**si:ch211-288g17.3 (Chromosomal protein D1), Danio rerio**

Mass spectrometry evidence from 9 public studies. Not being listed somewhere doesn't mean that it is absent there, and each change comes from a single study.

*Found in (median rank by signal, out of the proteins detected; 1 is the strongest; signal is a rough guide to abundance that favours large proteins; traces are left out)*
* sperm [no. 120 of 4700 (1 study)]
* larva [no. 410 of 3700 (2 studies, 390 to 440)]
* larval trunk [no. 520 of 5700 (1 study)]
* telencephalon [no. 230 of 700 (1 study)]
* medulla oblongata [no. 340 of 580 (1 study)]
* endothelial cells [no. 930 of 2000 (1 study)]
* liver [no. 1600 of 5200 (1 study)]
* PAC2 cells [no. 2100 of 6400 (1 study)]
* atrium [no. 2700 of 5300 (1 study)]
* ventricle [no. 2800 of 5000 (1 study)]

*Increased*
* zebrafish PAC2 embryonic cell line cultured cells; day 28 (late stationary phase) vs day 4 (early exponential phase): 1.8-fold (n=3)